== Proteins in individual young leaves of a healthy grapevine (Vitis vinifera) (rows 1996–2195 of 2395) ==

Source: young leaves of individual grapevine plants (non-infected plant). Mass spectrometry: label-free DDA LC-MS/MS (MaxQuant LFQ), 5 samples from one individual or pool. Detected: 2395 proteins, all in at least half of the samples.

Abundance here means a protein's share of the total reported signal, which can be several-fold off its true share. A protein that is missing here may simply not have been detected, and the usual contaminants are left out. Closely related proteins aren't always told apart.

* VITISV_002664, RRM domain-containing protein [A5AQI8]: 8.2 ppm
* VIT_09s0054g01410, Terpene cyclase/mutase family member [D7SRW0]: 8.2 ppm
* VIT_17s0000g08140, non-specific serine/threonine protein kinase [F6GSR8]: 8.2 ppm
* VITISV_006634, Uncharacterized protein [A5BG20]: 8.1 ppm
* VIT_19s0093g00310, Uncharacterized protein [F6HR78]: 8.1 ppm
* VIT_00s0184g00110, DOMON domain-containing protein [F6HJI6]: 8.1 ppm
* VIT_10s0071g01010, Armadillo-like repeats domain-containing protein [D7TXX6]: 8.1 ppm
* VIT_15s0024g00700, Lysine--tRNA ligase [F6I5G4]: 8.1 ppm
* VIT_00s0429g00040, Peptidase A1 domain-containing protein [F6HJJ7]: 8.1 ppm
* VIT_10s0003g03300, DUF538 domain-containing protein [D7TK50]: 8 ppm
* VIT_13s0019g05360, K Homology domain-containing protein [D7TM15]: 8 ppm
* VIT_17s0000g01550, AAA+ ATPase domain-containing protein [D7SGX0]: 8 ppm
* VIT_11s0052g00620, Plasma membrane ATPase [D7SQD1]: 8 ppm
* VIT_13s0067g00210, Import inner membrane translocase subunit [F6HC08]: 8 ppm
* VIT_01s0011g05730, Uncharacterized protein [F6HFD8]: 8 ppm
* VIT_14s0060g00120, Germin-like protein 2 [Q0MYQ7]: 8 ppm
* VITISV_040755, Pentacotripeptide-repeat region of PRORP domain-containing protein [A5BYR5]: 7.9 ppm
* VIT_01s0011g06610, Glutamate decarboxylase [F6HF89]: 7.9 ppm
* Trx, Thioredoxin h [A9UFY2]: 7.9 ppm
* VIT_03s0038g02500, SKP1-like protein [A5C7K8]: 7.9 ppm
* VIT_19s0014g00830, non-specific serine/threonine protein kinase [F6H1V3]: 7.9 ppm
* F3'H, Flavonoid-3-hydroxylase [Q3C212]: 7.9 ppm
* VIT_00s1231g00010, Serine-tRNA synthetase type1 N-terminal domain-containing protein [F6HDA6]: 7.9 ppm
* VIT_12s0057g00880, Transcription initiation factor TFIID subunit 15b [F6HHN8]: 7.9 ppm
* VIT_09s0002g02240, Chaperonin CPN60-like 2, mitochondrial [F6HY21]: 7.9 ppm
* VITISV_030019, Urease accessory protein G [A5BGW5]: 7.9 ppm
* VIT_16s0050g02630, AAA+ ATPase domain-containing protein [F6H6F7]: 7.9 ppm
* VIT_14s0006g01080, Protein kinase domain-containing protein [F6HSJ4]: 7.9 ppm
* VIT_14s0068g00850, Potassium transporter [F6H416]: 7.8 ppm
* VIT_18s0157g00200, Dehydrogenase/reductase SDR family member 12 [D7SXZ2]: 7.8 ppm
* VIT_08s0032g00690, D-lactate dehydrogenase (cytochrome) [D7U8N0]: 7.8 ppm
* VIT_17s0000g05350, Cupin type-1 domain-containing protein [A5C7N5]: 7.8 ppm
* VIT_00s0533g00040, Uncharacterized protein [F6HJR8]: 7.8 ppm
* VIT_18s0122g00900, Peptidylprolyl isomerase [D7UDD4]: 7.8 ppm
* VIT_19s0014g02370, 3-hydroxybutyryl-CoA dehydrogenase [E0CSH4]: 7.8 ppm
* VIT_04s0023g01540, Acidic leucine-rich nuclear phosphoprotein 32-related protein [F6GWX7]: 7.8 ppm
* VIT_08s0007g08940, Nuclear pore protein [D7THT1]: 7.7 ppm
* rps12-A, Small ribosomal subunit protein uS12cz/uS12cy [Q0ZIZ5]: 7.7 ppm
* VIT_08s0007g01640, Carbohydrate kinase PfkB domain-containing protein [F6HKY0]: 7.7 ppm
* VITISV_030074, Uncharacterized protein [A5B3N6]: 7.7 ppm
* VITISV_038204, Integrase catalytic domain-containing protein [A5BJC5]: 7.7 ppm
* VIT_07s0104g00160, Small nuclear ribonucleoprotein Sm D1 [D7TPE2]: 7.7 ppm
* VIT_19s0014g01460, UBC core domain-containing protein [F6H2P3]: 7.6 ppm
* VIT_03s0063g02410, SWI/SNF complex subunit SWI3D [F6HQL6]: 7.6 ppm
* VIT_16s0050g00830, BAHD acyltransferase DCR [F6H6K0]: 7.6 ppm
* VITISV_032086, Purple acid phosphatase [A5BGC8]: 7.6 ppm
* VIT_07s0104g00970, Histone H2A [A5C2R7]: 7.6 ppm
* VIT_05s0094g00930, HotDog ACOT-type domain-containing protein [F6HAX8]: 7.6 ppm
* VIT_18s0001g05810, Mitochondrial cytochrome c [B2LXS2]: 7.6 ppm
* VITISV_005303, Protein plant cadmium resistance 2 [A5B084]: 7.5 ppm
* VIT_03s0017g00680, UDP-glucuronate decarboxylase [D7TU58]: 7.5 ppm
* VIT_14s0068g00420, alpha-amylase [D7SVC2]: 7.5 ppm
* VIT_06s0004g06520, HP domain-containing protein [A5BX87]: 7.5 ppm
* VIT_14s0066g01070, Peptide deformylase [D7TWM8]: 7.5 ppm
* VIT_07s0005g01790, Long-chain-fatty-acid--CoA ligase [D7U2L2]: 7.4 ppm
* VIT_10s0003g02760, Coatomer subunit zeta [D7TJZ9]: 7.4 ppm
* VIT_03s0097g00600, PB1 domain-containing protein [F6HW60]: 7.4 ppm
* VIT_01s0011g02720, Uncharacterized protein [D7T9B8]: 7.4 ppm
* VIT_01s0010g03380, 60S ribosomal protein L17-2 [F6HG93]: 7.4 ppm
* VIT_11s0016g05580, MBD domain-containing protein [F6HHA3]: 7.4 ppm
* VIT_06s0004g06080, Protein NRT1/ PTR family 8.1 [D7SK27]: 7.3 ppm
* VIT_08s0040g01470, Glycosyltransferase [F6HR50]: 7.3 ppm
* VITISV_004660, Uncharacterized protein [A5ATM5]: 7.3 ppm
* VIT_16s0050g02180, Pyruvate kinase [E0CUM8]: 7.3 ppm
* VIT_01s0127g00160, Cysteine-rich receptor-like protein kinase 2 [F6HHS8]: 7.3 ppm
* VIT_09s0018g01940, Pyruvate dehydrogenase E1 component subunit alpha [A5B2Z7]: 7.3 ppm
* VITISV_016593, alpha,alpha-trehalose-phosphate synthase (UDP-forming) [A5C0J5]: 7.3 ppm
* VIT_04s0008g06170, Hydroxyproline O-arabinosyltransferase-like domain-containing protein [F6H3V6]: 7.3 ppm
* VIT_08s0056g00030, Nudix hydrolase domain-containing protein [F6HMQ0]: 7.3 ppm
* VIT_16s0022g02070, Iron-binding zinc finger CDGSH type domain-containing protein [F6HAJ2]: 7.2 ppm
* VIT_01s0026g01430, DUF569 domain-containing protein [F6HPG4]: 7.2 ppm
* VIT_04s0008g06490, ER membrane protein complex subunit 7 beta-sandwich domain-containing protein [D7SV30]: 7.2 ppm
* VIT_04s0023g03520, Cold shock domain-containing protein 3 [F6GWM3]: 7.2 ppm
* VIT_09s0054g00710, Uncharacterized protein [F6GYM3]: 7.2 ppm
* VITISV_037734, RRM domain-containing protein [A5B1I9]: 7.2 ppm
* VIT_11s0016g03010, glutamate carboxypeptidase II [F6HGY0]: 7.2 ppm
* VIT_06s0004g03250, Thioredoxin domain-containing protein [D7SKU5]: 7.2 ppm
* VIT_14s0006g02520, LisH domain-containing protein [F6HSQ4]: 7.2 ppm
* VIT_10s0003g01940, non-specific serine/threonine protein kinase [F6HMD5]: 7.1 ppm
* VIT_12s0178g00200, Actin-101 [F6HJM9]: 7.1 ppm
* VIT_18s0166g00180, Glycine-rich RNA-binding protein RZ1A [F6HW88]: 7.1 ppm
* VITISV_038292, Protein DETOXIFICATION [A5AYZ9]: 7.1 ppm
* VIT_07s0031g00200, CBS domain-containing protein [F6H4H6]: 7.1 ppm
* VIT_04s0008g00910, histone deacetylase [D7STN3]: 7.1 ppm
* VIT_08s0105g00440, SelT-like protein [D7SY21]: 7.1 ppm
* VIT_02s0025g05140, ATP-dependent Clp protease proteolytic subunit [A5ADV7]: 7.1 ppm
* VITISV_016685, Dienelactone hydrolase domain-containing protein [A5B3K8]: 7.1 ppm
* VIT_13s0067g02030, Protein kinase domain-containing protein [F6HCA0]: 7.1 ppm
* VIT_03s0038g02680, Amine oxidase domain-containing protein [F6I0Y5]: 7.1 ppm
* VIT_06s0061g00790, Rieske domain-containing protein [D7SN98]: 7.1 ppm
* VIT_09s0002g05730, Serine aminopeptidase S33 domain-containing protein [F6HX77]: 7 ppm
* VIT_07s0130g00250, Extradiol ring-cleavage dioxygenase [D7TB33]: 7 ppm
* VIT_04s0023g02990, Protein chaperone-like protein of POR1, chloroplastic [D7SP29]: 7 ppm
* VIT_13s0019g04300, 60S ribosomal protein L12 [A5C9G0]: 7 ppm
* VIT_07s0151g00500, non-specific serine/threonine protein kinase [D7TE05]: 7 ppm
* VIT_08s0007g03110, Uncharacterized protein [F6HKM3]: 7 ppm
* VITISV_027716, Ras-related protein RABC1 [A5ATB8]: 7 ppm
* VIT_08s0040g02630, Large ribosomal subunit protein uL23 N-terminal domain-containing protein [F6HQY1]: 6.9 ppm
* VITISV_032961, MBD domain-containing protein [A5BDX9]: 6.9 ppm
* VITISV_039485, DNA/pantothenate metabolism flavoprotein C-terminal domain-containing protein [A5B9R7]: 6.9 ppm
* VIT_01s0150g00590, Uncharacterized protein [D7TFN0]: 6.9 ppm
* VIT_13s0067g02940, Amidohydrolase 3 domain-containing protein [D7UBN5]: 6.9 ppm
* VIT_03s0180g00140, Sialate O-acetylesterase domain-containing protein [F6I5Y4]: 6.9 ppm
* VIT_10s0116g00390, Pyruvate, phosphate dikinase regulatory protein, chloroplastic [F6H7K1]: 6.9 ppm
* VIT_16s0013g00240, 4a-hydroxytetrahydrobiopterin dehydratase [F6I2K2]: 6.8 ppm
* VIT_15s0021g02260, Plastid lipid-associated protein/fibrillin conserved domain-containing protein [F6GV75]: 6.8 ppm
* VIT_08s0040g02830, P-type Ca(2+) transporter [F6HQX1]: 6.8 ppm
* VIT_17s0053g00760, RRM domain-containing protein [F6HVU8]: 6.8 ppm
* VIT_13s0019g00040, Beta-hexosaminidase [D7TM08]: 6.7 ppm
* VITISV_007322, Uncharacterized protein [A5AM41]: 6.7 ppm
* VIT_10s0092g00590, non-specific serine/threonine protein kinase [F6I3J1]: 6.7 ppm
* VIT_02s0025g02010, PCI domain-containing protein [D7TVK9]: 6.7 ppm
* VIT_08s0007g02840, Uncharacterized protein [D7TH25]: 6.7 ppm
* VITISV_033728, GOST seven transmembrane domain-containing protein [A5CA53]: 6.7 ppm
* VIT_02s0025g03550, non-specific serine/threonine protein kinase [D7TVZ9]: 6.7 ppm
* VIT_08s0056g00820, Cysteine synthase [D7TL13]: 6.7 ppm
* VITISV_034773, isoleucine--tRNA ligase [A5AU06]: 6.7 ppm
* VIT_03s0038g03220, LysM domain-containing protein [F6I0V8]: 6.7 ppm
* VIT_15s0024g00860, Uncharacterized protein [F6I5F7]: 6.7 ppm
* VIT_18s0001g13570, EF-hand domain-containing protein [F6GZQ8]: 6.7 ppm
* VIT_12s0028g03370, Tryptophan--tRNA ligase, cytoplasmic [E0CTG2]: 6.6 ppm
* VIT_18s0122g01190, Uncharacterized protein [D7UDB2]: 6.6 ppm
* VIT_05s0049g00010, Cellulose synthase-like protein G2 [F6H8G9]: 6.6 ppm
* VIT_13s0067g00450, Pleckstrin-likey domain-containing protein 1 [F6HCE3]: 6.6 ppm
* VIT_13s0047g00170, RING-type domain-containing protein [F6HIW7]: 6.6 ppm
* VIT_09s0002g00790, beta-ketoacyl-[acyl-carrier-protein] synthase I [F6HXQ7]: 6.6 ppm
* VITISV_037152, Disease resistance RPP13-like protein 1 [A5C5F7]: 6.6 ppm
* VIT_19s0085g01160, Membrane protein YuiD [D7T0Z6]: 6.6 ppm
* VIT_09s0018g01600, Nudix hydrolase domain-containing protein [F6HBY3]: 6.6 ppm
* VITISV_037838, Uncharacterized protein [A5BL67]: 6.5 ppm
* VIT_07s0005g02820, Peptidase C1A papain C-terminal domain-containing protein [D7U2W0]: 6.5 ppm
* VIT_06s0004g03970, E3 UFM1-protein ligase 1-like [D7SKM9]: 6.5 ppm
* VIT_14s0081g00700, Peptidyl-prolyl cis-trans isomerase [A5B709]: 6.5 ppm
* VIT_15s0046g00740, Clu domain-containing protein [F6I6D0]: 6.5 ppm
* VIT_03s0063g00050, Glycosyltransferase [A5BR79]: 6.5 ppm
* VIT_19s0015g01380, Enhancer of mRNA-decapping protein 4 [F6I592]: 6.5 ppm
* VIT_04s0008g03370, Transcriptional regulatory protein [D7SUA2]: 6.5 ppm
* VIT_18s0122g00880, Outer envelope pore protein 21, chloroplastic [D7UDD6]: 6.4 ppm
* VIT_02s0025g04640, MINDY deubiquitinase domain-containing protein [F6HUI9]: 6.4 ppm
* VIT_18s0001g03230, N-acyl-L-amino-acid amidohydrolase [F6H0T0]: 6.4 ppm
* VIT_19s0090g01300, t-SNARE coiled-coil homology domain-containing protein [F6HET8]: 6.4 ppm
* VITISV_015143, Uncharacterized protein [A5B5A2]: 6.4 ppm
* GolS4, Hexosyltransferase [F6HHV4]: 6.4 ppm
* VIT_18s0001g07590, argininosuccinate lyase [E0CRW7]: 6.4 ppm
* rpl23-A, Large ribosomal subunit protein uL23cz/uL23cy [Q0ZIV5]: 6.4 ppm
* VIT_05s0020g05060, Cellulose synthase-like protein G2 [F6HE22]: 6.4 ppm
* VIT_17s0000g00300, Signal recognition particle subunit SRP68 [A5BG91]: 6.3 ppm
* VIT_09s0002g00910, Exocyst subunit Exo70 family protein [F6HXU7]: 6.3 ppm
* VIT_14s0083g00300, Transmembrane protein 33-like [D7SMH1]: 6.3 ppm
* VIT_04s0023g00780, Membrane-associated 30 kDa protein, chloroplastic [D7SPM8]: 6.3 ppm
* VIT_06s0004g01200, 1,3-beta-glucan synthase [F6GUF1]: 6.3 ppm
* VIT_06s0004g08350, ABC transporter B family member 25, mitochondrial [F6GU68]: 6.3 ppm
* VIT_18s0001g07100, NAD(P)H-hydrate epimerase [E0CRS5]: 6.2 ppm
* VIT_18s0072g00720, Exocyst complex component SEC5 [F6GY23]: 6.2 ppm
* VIT_04s0023g02810, Aldehyde dehydrogenase [D7SP43]: 6.2 ppm
* VIT_02s0087g00690, AP-4 complex subunit epsilon [F6HJ24]: 6.2 ppm
* VIT_17s0000g04650, CYTH domain-containing protein [D7SIR2]: 6.2 ppm
* VIT_15s0046g03200, RNA helicase [A5C9D5]: 6.2 ppm
* VITISV_003252, RRM domain-containing protein [A5AUK2]: 6.2 ppm
* VIT_18s0001g14040, Endoglucanase [E0CPM7]: 6.2 ppm
* VITISV_002662, DNA/RNA-binding protein Alba-like domain-containing protein [A5AQI6]: 6.1 ppm
* VIT_15s0048g00220, MSP domain-containing protein [D7U7Y2]: 6.1 ppm
* VIT_18s0122g00430, Chlorophyll a-b binding protein, chloroplastic [D7UDH1]: 6.1 ppm
* VIT_18s0072g00860, Uncharacterized protein [D7SRA6]: 6.1 ppm
* VIT_00s0264g00040, procollagen-proline 4-dioxygenase [D7T1R7]: 6.1 ppm
* VIT_04s0023g03690, Proteasome subunit alpha type [D7SNX0]: 6.1 ppm
* VIT_16s0050g00390, Oxalate--CoA ligase [E0CV25]: 6.1 ppm
* VIT_10s0116g00210, Plant UBX domain-containing protein 4 [A5BGG6]: 6.1 ppm
* VIT_19s0015g01790, WPP domain-interacting protein 1 [F6I4W9]: 6.1 ppm
* VIT_15s0021g02450, Elongation factor G, mitochondrial [D7SLS6]: 6 ppm
* VIT_08s0056g00690, UBP1-associated protein 2A [F6HMU3]: 6 ppm
* VIT_02s0025g03660, Uncharacterized protein [D7TW09]: 6 ppm
* VIT_02s0012g01800, CS domain-containing protein [D7TTT5]: 6 ppm
* VIT_00s0274g00090, NAD(P)H dehydrogenase (quinone) [D7UE46]: 6 ppm
* VIT_07s0031g01740, ATP synthase 24 kDa subunit, mitochondrial [D7SW76]: 6 ppm
* VIT_07s0005g00260, ABC-type xenobiotic transporter [F6HZ38]: 6 ppm
* VIT_08s0007g05410, Cystathionine beta-lyase, chloroplastic [D7TIM8]: 5.9 ppm
* VIT_15s0048g01100, ATPase ASNA1 homolog [F6I363]: 5.9 ppm
* VITISV_029294, UDP-N-acetylglucosamine--dolichyl-phosphate N-acetylglucosaminephosphotransferase [A5B5J3]: 5.9 ppm
* VITISV_015015, Jasmonic acid-amido synthetase JAR1-like [A5AXT7]: 5.9 ppm
* VIT_18s0001g07640, Protein ECERIFERUM 2 [E0CRX2]: 5.9 ppm
* VIT_05s0077g00940, Phytochrome [F6H723]: 5.9 ppm
* VIT_06s0004g00750, Acyl-activating enzyme 18, peroxisomal [D7SLH9]: 5.8 ppm
* VIT_18s0001g03580, Ubiquitin-fold modifier 1 [E0CRB0]: 5.8 ppm
* VIT_17s0000g04680, Peptidase S49 domain-containing protein [D7SIQ8]: 5.8 ppm
* VIT_08s0040g00270, TOG domain-containing protein [F6HQT0]: 5.8 ppm
* VIT_04s0023g02120, GTPase Era [D7SPA6]: 5.8 ppm
* VIT_06s0004g02660, Exosome complex component RRP41-like [A5BI33]: 5.8 ppm
* VIT_01s0010g02760, Urease [D7TAQ4]: 5.8 ppm
* VIT_09s0002g00390, Translation initiation factor eIF2B subunit alpha [D7TZK5]: 5.8 ppm
* VIT_00s0227g00190, HotDog ACOT-type domain-containing protein [F6HCR4]: 5.7 ppm
* VIT_11s0016g01730, Uncharacterized protein [D7TCK8]: 5.7 ppm
* VIT_13s0019g04240, Protein disulfide isomerase-like 1-4 [F6HNH0]: 5.7 ppm
* VIT_12s0059g02020, glutamate formimidoyltransferase [F6HIH9]: 5.7 ppm
* VITISV_022591, FAS1 domain-containing protein [F6GTZ7]: 5.6 ppm
* FLS5, Uncharacterized protein [A5BV11]: 5.6 ppm
* VIT_19s0090g00280, RRM domain-containing protein [F6HEJ3]: 5.6 ppm
* VITISV_035585, Carbohydrate kinase PfkB domain-containing protein [A5B926]: 5.6 ppm
* VIT_11s0016g03820, signal peptidase I [F6HH17]: 5.6 ppm
* VIT_06s0004g02320, PTM/DIR17-like Tudor domain-containing protein [D7SL31]: 5.6 ppm